Title: Rattus norvegicus Map2k7 Dual specificity mitogen-activated protein kinase kinase 7 [Q4KSH7]

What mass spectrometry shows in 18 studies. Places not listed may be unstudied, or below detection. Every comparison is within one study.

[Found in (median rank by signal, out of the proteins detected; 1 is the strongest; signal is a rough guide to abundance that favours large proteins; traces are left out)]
  lateral septum	no. 2000 of 3800 (1 study)
  INS-1E cells	no. 3300 of 10000 (1 study)
  neurointermediate lobe of pituitary	no. 3200 of 7800 (1 study)
  cerebellum molecular layer	no. 2600 of 5100 (1 study)
  cerebellar white matter	no. 2600 of 4900 (1 study)
  INS-1 832/13 cells	no. 2200 of 3200 (1 study)
  medial prefrontal cortex	no. 2600 of 4500 (1 study)
  nucleus accumbens	no. 2800 of 4600 (1 study)
  hippocampus	no. 3900 of 8000 (3 studies, 2700 to 4200)
  INS-1 cells	no. 3200 of 5000 (1 study)
  spinal cord	no. 3600 of 6000 (2 studies, 3200 to 4100)
  trigeminal ganglion	no. 3300 of 4800 (1 study)
  frontal cortex	no. 3300 of 4800 (1 study)
  heart primordium	no. 4400 of 7200 (1 study)
  primitive heart tube	no. 5000 of 7100 (1 study)

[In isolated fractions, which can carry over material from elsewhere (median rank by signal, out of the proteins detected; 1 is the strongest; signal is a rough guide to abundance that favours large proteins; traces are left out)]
  brain, synaptic vesicles	no. 860 of 3200 (1 study)

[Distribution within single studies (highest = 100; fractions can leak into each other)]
  fractions of INS-1E cells: cytoplasm 100, whole 62, nucleus 25, membranes 16

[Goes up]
  3 days of differentiation vs undifferentiated myoblasts — membrane-enriched fraction of rat L6 myoblast cell line differentiated into myotubes — 1.6× (n=3)
  ATG5 knockout vs wild type — rat PC12 cells (total cell lysate) — quantified only in ATG5 KO (n=3)

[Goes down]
  cryoapplication spinal cord injury site vs intact (15 h) — spinal cord of adult Sprague-Dawley rats — 1.7× (n=2)

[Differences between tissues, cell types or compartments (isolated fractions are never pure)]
  synaptic vesicle fraction vs synaptosome fraction — Rattus norvegicus brain — 4.1× higher (n=3)
  membrane fraction vs total lysate — Rattus norvegicus INS-1E cells — 4.9× lower (n=3)
  nucleus vs total lysate — Rattus norvegicus INS-1E cells — 2.6× lower (n=3)